**Equus caballus Serpin B10 (SERPINB10)**

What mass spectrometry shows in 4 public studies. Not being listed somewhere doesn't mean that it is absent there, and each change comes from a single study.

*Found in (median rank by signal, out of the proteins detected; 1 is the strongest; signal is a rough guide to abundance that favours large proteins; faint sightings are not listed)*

  myofibroblasts | no. 750 of 3200 (1 study)
  left atrium | no. 1700 of 3100 (1 study)
  right atrium | no. 1900 of 3000 (1 study)
  deep digital flexor tendon | no. 2600 of 3900 (1 study)
  common digital extensor tendon | no. 2700 of 3800 (1 study)

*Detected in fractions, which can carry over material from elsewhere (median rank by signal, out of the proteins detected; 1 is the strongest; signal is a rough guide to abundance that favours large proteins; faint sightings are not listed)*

  blood plasma, depleted of abundant proteins | no. 150 of 930 (1 study)